# Sus scrofa XP_003124275.1 – 26S proteasome non-ATPase regulatory subunit 13

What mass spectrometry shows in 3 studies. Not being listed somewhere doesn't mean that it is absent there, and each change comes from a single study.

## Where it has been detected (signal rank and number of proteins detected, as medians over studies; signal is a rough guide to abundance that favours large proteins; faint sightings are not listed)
- biceps femoris muscle  #600 of 910 (1 study)
- muscle satellite cells  #1000 of 2700 (1 study)
- skeletal muscle  #850 of 1800 (2 studies, 790 to 910)
- heart  #1000 of 1700 (1 study)
- skeletal muscle (thigh)  #1000 of 1700 (1 study)
- skeletal muscle (upper arm)  #1000 of 1600 (1 study)